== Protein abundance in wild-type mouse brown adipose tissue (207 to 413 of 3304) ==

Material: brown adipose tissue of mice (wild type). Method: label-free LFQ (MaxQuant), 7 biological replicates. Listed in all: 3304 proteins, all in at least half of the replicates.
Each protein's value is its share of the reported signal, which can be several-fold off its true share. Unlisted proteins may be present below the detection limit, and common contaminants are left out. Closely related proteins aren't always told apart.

rank	gene	abundance (%)
207	Slc25a1	0.098
208	Ndufb9	0.097
209	Ndufa5	0.096
210	Mccc1	0.096
211	Ndufs8	0.096
212	Anxa2	0.096
213	Mpc1	0.096
214	Immt	0.093
215	Ndufab1	0.093
216	Myh1	0.093
217	Acss2	0.093
218	Ndufb4	0.093
219	Pygm	0.092
220	Cyb5a	0.091
221	Enpp4	0.089
222	Ywhab	0.088
223	Mecr	0.088
224	Sdhc	0.087
225	Lipe	0.087
226	Pfn1	0.087
227	Ndufa11	0.087
228	Prdx6	0.087
229	Ctsb	0.086
230	Tspo	0.086
231	Ahsg	0.085
232	Ndufb3	0.085
233	Idh1	0.085
234	Rps7	0.084
235	Mtnd5	0.084
236	Rps28	0.083
237	Cavin2	0.083
238	Cr1l	0.083
239	Rab6a	0.082
240	Gstp1/Gstp2	0.082
241	Clybl	0.082
242	Ca2	0.081
243	Tpm2	0.08
244	Letm1	0.08
245	Crat	0.08
246	C1qbp	0.08
247	Pfkl	0.08
248	Q91V76	0.079
249	Pck1	0.078
250	Rplp2	0.078
251	Acot13	0.077
252	Aldh4a1	0.077
253	Ndufc2	0.076
254	Ndufs7	0.076
255	Mgll	0.076
256	Ctsd	0.075
257	Tuba1b	0.075
258	Agpat2	0.074
259	Pgm1	0.074
260	Atp5f1d	0.074
261	Eef2	0.074
262	Txn	0.073
263	Suclg2	0.073
264	Ptges3	0.073
265	Vdac3	0.072
266	Acot2	0.071
267	Gstz1	0.071
268	Hint2	0.07
269	Pebp1	0.07
270	Aifm1	0.069
271	Mtch2	0.069
272	Tpt1	0.069
273	Rpl30	0.068
274	Adhfe1	0.068
275	Eif5a	0.067
276	Rps20	0.067
277	Ywhaz	0.067
278	Rps3	0.067
279	Macrod1	0.067
280	Arf5	0.066
281	Rpl7a	0.066
282	Rpl23a	0.065
283	Prkar2b	0.065
284	Mrps36	0.065
285	Rps16	0.064
286	Ndufb7	0.064
287	Oxct1	0.064
288	Hspa5	0.064
289	Gnb2	0.064
290	Acat2	0.064
291	Cstb	0.064
292	Ak3	0.063
293	Hk2	0.063
294	Atp5mk	0.062
295	Mccc2	0.062
296	Dhrs4	0.062
297	Rpsa	0.061
298	Rpl10a	0.061
299	Timm13	0.061
300	Rpl22	0.061
301	Bcat2	0.06
302	Chchd3	0.06
303	Pvalb	0.06
304	Atox1	0.06
305	Acadsb	0.06
306	G6pdx	0.059
307	Mtnd4	0.059
308	Ahnak	0.059
309	Vcp	0.059
310	Rps12	0.059
311	Ucp3	0.059
312	Arhgdia	0.059
313	Myh2	0.059
314	Rps11	0.058
315	Reep5	0.058
316	Fabp5	0.058
317	Park7	0.058
318	Ogn	0.057
319	Eif4a1	0.056
320	Actn4	0.056
321	Pdhx	0.056
322	Rplp0	0.056
323	Rps10	0.056
324	Calr	0.056
325	Ppa1	0.056
326	Akr1b1	0.056
327	Maob	0.055
328	Ndufb8	0.055
329	Ywhaq	0.055
330	Cisd1	0.055
331	Atp5pd	0.054
332	Myl6	0.054
333	Serpina3k	0.054
334	Mmut	0.054
335	Nup205	0.053
336	Slc25a11	0.053
337	Pdia3	0.053
338	Ephx2	0.053
339	Fah	0.053
340	Aqp1	0.053
341	Rps13	0.053
342	H1-5	0.053
343	Ndufa7	0.053
344	Hspb1	0.052
345	Ndufb6	0.052
346	Gys1	0.052
347	Rpl6	0.052
348	Rpl11	0.052
349	S100a11	0.052
350	Casq1	0.052
351	Grpel1	0.052
352	Rps5	0.052
353	Gbe1	0.051
354	Aldh9a1	0.051
355	Gdi2	0.05
356	Bckdha	0.05
357	Ppp2r1a	0.05
358	Rpl4	0.05
359	Rpl18	0.05
360	Hmgb1	0.05
361	Adh1	0.05
362	Myh8	0.05
363	Hsdl2	0.05
364	Aldh1a7	0.05
365	Tnnt3	0.049
366	Rpl3	0.049
367	Rpl10/Rpl10l	0.049
368	Hsd17b12	0.049
369	Rps15a	0.049
370	Atp5pb	0.048
371	Tbcb	0.048
372	Mrpl12	0.048
373	Comt	0.048
374	Rps9	0.048
375	Eno3	0.048
376	Cat	0.048
377	Eef1b	0.047
378	Rps8	0.047
379	Hsp90aa1	0.047
380	Serpinh1	0.046
381	Nampt	0.046
382	Serpina1d	0.046
383	Mthfd1	0.046
384	Lum	0.046
385	Rps18	0.046
386	Eef1d	0.046
387	Aco1	0.046
388	Acot11	0.045
389	Rps2	0.045
390	Bckdhb	0.045
391	Rpl27a	0.045
392	Echdc1	0.045
393	Rpl7	0.045
394	Prxl2a	0.045
395	Cenpv	0.045
396	Mtx2	0.044
397	Pgls	0.044
398	Dhdh	0.044
399	Rpl13	0.044
400	Lrpprc	0.044
401	Rpl12	0.044
402	Mb	0.044
403	Rpl21	0.044
404	Pfkm	0.044
405	Samm50	0.043
406	Cd200	0.043
407	Rack1	0.043
408	Myo1c	0.043
409	Pzp	0.043
410	Iars2	0.043
411	Atp5me	0.043
412	Cbr1	0.043
413	Abcb6	0.043